## Mus musculus Trmt6 (tRNA (adenine(58)-N(1))-methyltransferase non-catalytic subunit TRM6)

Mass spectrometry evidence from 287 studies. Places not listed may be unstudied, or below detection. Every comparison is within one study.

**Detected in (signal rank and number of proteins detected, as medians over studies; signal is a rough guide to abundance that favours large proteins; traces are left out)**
MIN6 cells [no. 360 of 8300 (1 study)]
Th17 cells [no. 520 of 3100 (1 study)]
primary neurons [no. 960 of 9200 (1 study)]
B16-F10 cells [no. 980 of 7400 (1 study)]
NSC-34 cells [no. 1200 of 6300 (1 study)]
pancreatic epithelial cells [no. 1100 of 5400 (1 study)]
naive CD4+ T cells [no. 1000 of 4200 (2 studies, 930 to 1100)]
MH22a cells [no. 1300 of 6300 (1 study)]
ML-1 cells [no. 1400 of 7000 (1 study)]
lymph node T cells [no. 1400 of 7000 (1 study)]
naive CD8+ T cells [no. 1200 of 4700 (2 studies, 740 to 1700)]
N9 microglia [no. 1400 of 6300 (1 study)]
B16 cells [no. 1400 of 5600 (1 study)]
activated B cells [no. 1600 of 7800 (2 studies)]
GT1-7 cells [no. 1200 of 3700 (1 study)]
immortalized macrophages [no. 1400 of 4900 (1 study)]
preCFU-E bone marrow progenitors [no. 1400 of 4400 (1 study)]
spinal cord macrophages [no. 1900 of 8400 (1 study)]
small cell lung cancer cells [no. 1700 of 5700 (1 study)]
CD8+ T cells [no. 1800 of 6700 (12 studies, middle half 1500 to 2100)]
E0771 cells [no. 1700 of 6000 (1 study)]
activated CD4+ T cells [no. 1600 of 4600 (2 studies, 1500 to 1600)]
embryo head [no. 2000 of 7400 (1 study)]
activated splenocytes [no. 1600 of 5000 (1 study)]
preMegE bone marrow progenitors [no. 1500 of 4200 (1 study)]
KPK cells [no. 1400 of 3700 (1 study)]
BV-2 cells [no. 1800 of 6100 (4 studies, 1400 to 2700)]
LLC cells [no. 1800 of 5500 (1 study)]
Th2 cells [no. 2000 of 7200 (2 studies, 980 to 3100)]
cortical astrocytes [no. 2000 of 6500 (1 study)]
leukemia stem cells [no. 2000 of 6100 (2 studies, 1900 to 2000)]
B cells [no. 2000 of 6000 (3 studies, 1900 to 2600)]
Neuro-2a cells [no. 2100 of 7200 (2 studies, 1900 to 2400)]
blood progenitor cells [no. 2300 of 8300 (1 study)]
colon (Mus musculus with Citrobacter rodentium) [no. 1800 of 4700 (1 study)]
microglia [no. 2100 of 6300 (7 studies, 97 to 3900)]
muscle satellite cells [no. 1400 of 2700 (1 study)]
fetal liver HSPCs [no. 1700 of 3800 (1 study)]
BMA3.1A7 cells [no. 2100 of 5500 (1 study)]
pancreatic cancer organoids [no. 2000 of 5100 (1 study)]
immortalized bone marrow-derived macrophages [no. 2000 of 5100 (3 studies, 1800 to 3600)]
IMG microglial cells [no. 2500 of 7700 (2 studies, 2300 to 2700)]
Pfa1 cells [no. 1800 of 4100 (1 study)]
somites [no. 2500 of 7500 (1 study)]
gastruloids [no. 2000 of 5000 (1 study)]
Hepa 1-6 cells [no. 2200 of 6100 (2 studies, 1600 to 2800)]
primary myoblasts [no. 2200 of 6000 (1 study)]
anterior presomitic mesoderm [no. 2500 of 7500 (1 study)]
T-cell blasts [no. 1800 of 4100 (1 study)]
head [no. 2200 of 5800 (1 study)]
posterior presomitic mesoderm [no. 2500 of 7400 (1 study)]
spinal cord stem cell cultures [no. 2600 of 7700 (1 study)]
neuroblastoma tumor [no. 2700 of 8200 (2 studies, 1900 to 3400)]
T cells [no. 2300 of 6100 (3 studies, 1600 to 3400)]
pancreatic islets [no. 2600 of 7200 (4 studies, 1900 to 2900)]
spleen B cells [no. 2300 of 5900 (2 studies, 2200 to 2500)]
embryo [no. 2400 of 5700 (1 study)]
marginal zone B cells [no. 2200 of 4900 (1 study)]
splenic marginal zone B cells [no. 2200 of 4900 (1 study)]
retinal progenitor cells [no. 2200 of 4700 (1 study)]
bone marrow inflammatory monocytes [no. 2600 of 6700 (1 study)]
mIMCD-3 cells [no. 2300 of 5100 (2 studies, 1800 to 2800)]
testis [no. 2900 of 7800 (4 studies, 2000 to 5600)]
Paneth cells [no. 2200 of 4600 (1 study)]
muscle stem cells [no. 2700 of 6900 (1 study)]
embryonic fibroblasts [no. 2700 of 6400 (17 studies, middle half 2300 to 3600)]
embryonic stem cells [no. 2400 of 5100 (22 studies, middle half 2100 to 2700)]
blastocyst [no. 2300 of 4400 (3 studies, 1800 to 3000)]
KP-1 cells [no. 2100 of 3600 (1 study)]
intestinal organoids [no. 2500 of 5300 (2 studies)]
Ba/F3 cells [no. 2400 of 4900 (3 studies, 1800 to 2600)]
cytotoxic T cells [no. 2800 of 6600 (5 studies, 2600 to 3100)]
neural stem cells [no. 2700 of 6000 (2 studies, 1700 to 3800)]
RAW264.7 cells [no. 2600 of 5300 (3 studies, 1900 to 2700)]
blood myeloid cells [no. 2700 of 6000 (1 study)]
cancer-associated fibroblasts [no. 2600 of 5500 (1 study)]
Paneth cells (Mus musculus with Salmonella enterica) [no. 2400 of 4600 (1 study)]
cortical neurons [no. 2700 of 5500 (3 studies, 2500 to 2800)]
neocortex [no. 2600 of 5100 (1 study)]
LM3 cells [no. 2800 of 5800 (1 study)]
natural killer cells [no. 2500 of 4600 (2 studies, 2200 to 2700)]
AML cells [no. 2800 of 5600 (1 study)]
paw skin [no. 3100 of 6900 (2 studies, 1900 to 4300)]
Hoxb8 progenitor cells [no. 2600 of 4800 (1 study)]
spermatogonia [no. 2900 of 5900 (2 studies)]
retina [no. 3100 of 6700 (4 studies, 2600 to 4800)]
small intestine [no. 3000 of 6000 (2 studies, 2700 to 3200)]
MutuDC cells [no. 3100 of 6400 (1 study)]
CD4+ T cells [no. 3200 of 7100 (7 studies, 1800 to 3700)]
jejunum [no. 3400 of 7600 (2 studies, 3100 to 3700)]
NIH-3T3 cells [no. 3100 of 6200 (4 studies, 1600 to 3700)]
colon epithelial cells [no. 3200 of 6800 (3 studies, 1900 to 3600)]
kidney medullary cells [no. 2600 of 4200 (1 study)]
forebrain [no. 3400 of 7600 (1 study)]
spermatocytes [no. 3300 of 7000 (1 study)]
ovary [no. 3300 of 6900 (2 studies, 2700 to 3900)]
bEnd.3 cells [no. 2900 of 5300 (2 studies, 2700 to 3100)]
thymus [no. 3500 of 7900 (2 studies, 3500 to 3600)]
calvarial osteoblasts [no. 2800 of 4800 (1 study)]
CGR8 cells [no. 3200 of 6000 (1 study)]
pluripotent stem cells [no. 3400 of 7000 (1 study)]
lung adenocarcinoma cells [no. 3100 of 5500 (1 study)]
hematopoietic progenitor cells [no. 3400 of 6600 (1 study)]
CLU177 cells [no. 2700 of 4100 (1 study)]
skin fibroblasts [no. 3000 of 5400 (1 study)]
cortical neurons (Mus musculus with West Nile virus) [no. 2900 of 4800 (1 study)]
fibroblasts [no. 3700 of 7900 (1 study)]
epididymal white adipose tissue [no. 2800 of 4400 (1 study)]
pancreatic cancer cells [no. 3600 of 7100 (1 study)]
subcutaneous adipose tissue [no. 4000 of 8700 (1 study)]
lineage-negative bone marrow cells [no. 2700 of 4000 (1 study)]
spinal cord neural stem cells [no. 3100 of 5400 (1 study)]
cerebral cortex [no. 3800 of 7700 (2 studies, 2700 to 4800)]
hippocampus [no. 3500 of 6500 (5 studies, 2600 to 5100)]
J774A.1 cells [no. 3400 of 5900 (1 study)]
neural retina [no. 3500 of 6200 (2 studies, 3200 to 3700)]
bone marrow pro/pre-B cells [no. 2800 of 4200 (1 study)]
bone marrow [no. 3800 of 7600 (2 studies, 3200 to 4500)]
ileum [no. 3500 of 6100 (1 study)]
Hoxb8-derived macrophages [no. 3200 of 5100 (2 studies, 2800 to 3700)]
iKras PDAC cells [no. 3200 of 5100 (1 study)]
γδT17 cells [no. 3500 of 6100 (1 study)]
spleen [no. 4000 of 7800 (8 studies, middle half 3700 to 4200)]
C2C12 cells [no. 3500 of 6100 (2 studies, 3300 to 3700)]
visceral adipose tissue [no. 4200 of 8700 (1 study)]
preosteoclasts [no. 3400 of 5600 (1 study)]
forebrain excitatory neurons [no. 3100 of 4700 (1 study)]
large intestine [no. 4000 of 7300 (1 study)]
cultured hippocampal neurons [no. 3100 of 4400 (1 study)]
cultured microglia [no. 3900 of 7000 (1 study)]
liver [no. 3900 of 6800 (18 studies, middle half 3300 to 4200)]
nucleus accumbens [no. 3400 of 5400 (1 study)]
brown adipose tissue [no. 4200 of 7900 (1 study)]
cerebellum [no. 3900 of 6700 (4 studies, 2700 to 4900)]
liver sinusoidal endothelial cells [no. 3800 of 6500 (1 study)]
pancreas [no. 4100 of 7400 (2 studies, 3900 to 4300)]
tenocytes [no. 3800 of 6200 (1 study)]
distal colon [no. 3800 of 6000 (1 study)]
striatum [no. 4400 of 7800 (3 studies, 3400 to 5000)]
bone marrow-derived macrophages [no. 3900 of 6300 (5 studies, 2200 to 4200)]
thalamus [no. 4700 of 8800 (1 study)]
proximal colon [no. 3800 of 5900 (1 study)]
kidney [no. 4800 of 9400 (2 studies, 4200 to 5400)]
brain [no. 4400 of 7800 (5 studies, 4000 to 4700)]
colon [no. 4800 of 8800 (3 studies, 2800 to 4900)]
glomeruli [no. 5000 of 9700 (1 study)]
lung fibroblasts [no. 4300 of 7100 (1 study)]
hepatoma cells [no. 4800 of 8600 (1 study)]
peritoneal macrophages [no. 4500 of 6800 (1 study)]
podocytes [no. 4800 of 7400 (1 study)]
mast cells [no. 4500 of 6600 (1 study)]
splenic red pulp macrophages [no. 4500 of 6400 (1 study)]
spinal cord [no. 4600 of 6900 (1 study)]
mammary xenograft tumor (Homo sapiens with Mus musculus) [no. 5100 of 8100 (1 study)]
stomach [no. 5000 of 7400 (2 studies, 4700 to 5200)]
intestine [no. 5300 of 8000 (1 study)]
kidney glomerulus [no. 5600 of 8800 (1 study)]
hippocampal neurons [no. 5400 of 8000 (1 study)]
lung [no. 5400 of 7900 (7 studies, 390 to 6500)]

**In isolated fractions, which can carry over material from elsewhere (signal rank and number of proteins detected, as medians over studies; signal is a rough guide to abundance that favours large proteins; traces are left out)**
liver, membranes [no. 610 of 3400 (1 study)]
bone marrow, cytoplasm [no. 1500 of 7300 (1 study)]
hippocampus, cytosol [no. 1600 of 7800 (1 study)]
cerebral cortex, cytosol [no. 1600 of 8200 (1 study)]

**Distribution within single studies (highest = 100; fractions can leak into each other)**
microglia 100, BV-2 cells 67, cultured microglia 22
fractions of neural stem cells: cytosol 100, whole 47, nucleus 13
cerebellum 100, olfactory bulb 68, septum 57, hippocampus 54, down to tectum 46

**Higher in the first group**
8-cell embryo vs 4-cell embryo — mouse oocytes and preimplantation embryos — quantified only in 8-cell (n=3)
LPS + IL-4 stimulation vs naive — primary B cells from mouse lymph nodes, activated in culture — 1.6x (n=3)
blastocyst vs full-grown oocyte — blastocysts from C57BL/6J female x PWK/PhJ male mice, cultured in vitro from 8-cell embryos vs full-grown oocytes of C57BL/6J female mice — quantified only in Blastocyst (n=2)
leukemia with heterozygous mutant IL7R vs control pro/pre-B cells — sorted CD45-intermediate B220-intermediate IgM-negative pro- and pre-B cell precursors from bone marrow of mice — 1.6x (n=3)
hepatocyte Tsc1 knockout with RagA GTP vs wild type — livers of adult female mice after 24 h fasting — 1.3x (n=4)
liver-specific Lonp1 knockout vs wild type — liver of mice — 2.3x (n=3)
Ndufs4 knockout vs non-targeting control — allograft tumors of mouse melanoma cells grown in C57BL/6 mice — 1.4x (n=4)
lean-mouse adipocyte EVs (ultracentrifugation) vs vehicle — SILAC heavy-labelled mouse MIN6 insulinoma cells — 2.1x (n=4)
24 h activation with anti-CD3/CD28 vs resting, young mice — naive CD4+ T cells purified from spleens of mice — 1.7x (n=3)
valinomycin vs vehicle — mouse NIH-3T3 fibroblasts — quantified only in Valinomycin (n=3)
Pkp2 conditional knockout vs control — right ventricle of mice — 2x (n=5)

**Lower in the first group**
Compound 27 Elovl1 inhibitor (7 days) vs vehicle — membrane fraction of bone marrow cells from INR leukemic mice co-cultured with bone marrow endothelial cells — 1.6x (n=3)
CYLD-deficient vs wild-type, day 3 of reprogramming — mouse embryonic fibroblasts and early iPSC colonies during reprogramming with Yamanaka factors — 2x (n=3)
CYLD-deficient vs wild-type, day 4 of reprogramming — mouse embryonic fibroblasts and early iPSC colonies during reprogramming with Yamanaka factors — 2x (n=3)
day 4 neutrophils vs day 0 progenitors, control cells — neutrophils differentiated from mouse Hoxb8 cells for 4 days vs mouse Hoxb8 cell-derived progenitors, before differentiation — 2.9x (n=3)
IL-4 and IL-33 vs untreated — cultured primary mouse mast cells — 1.6x (n=4)
valinomycin with oleic acid vs valinomycin alone — mouse NIH-3T3 fibroblasts — 2.6x (n=3)
postnatal day 5 vs day 2 — oocytes isolated from mouse ovaries — 1.5x (n=6)
postnatal day 15 vs day 10 — oocytes isolated from mouse ovaries — 6.1x (n=6)
beta-cell Vps41 knockout vs floxed control — pancreatic islets of female mice — 1.6x (n=3)

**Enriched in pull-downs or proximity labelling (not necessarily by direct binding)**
double-stranded ISD vs single-stranded ISD DNA — nucleic acid affinity pull-downs from lysates of mouse RAW 264.7 macrophages — 90x (n=4)
B2 SINE 5' fragment RNA pull-down vs biotin-only pull-down — sciatic nerve axoplasm of mice, pulled down with biotinylated RNA — 4.4x (n=3)
B2 SINE 3' fragment RNA pull-down vs biotin-only pull-down — sciatic nerve axoplasm of mice, pulled down with biotinylated RNA — 3.4x (n=3)

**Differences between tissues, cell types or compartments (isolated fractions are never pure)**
cerebellum vs frontal cortex — Mus musculus — 1.8x higher (n=8)
nucleus vs whole cell input — mouse neural stem cells — 3.5x lower (n=4)
nucleus vs cytosol — mouse neural stem cells — 7.4x lower (n=4)

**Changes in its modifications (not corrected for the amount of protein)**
S11 phosphorylation (Q8CE96): ruxolitinib and EPO vs EPO alone, wild-type JAK2 — mouse Ba/F3 pro-B cells expressing JAK2 — 2.1x higher (n=4)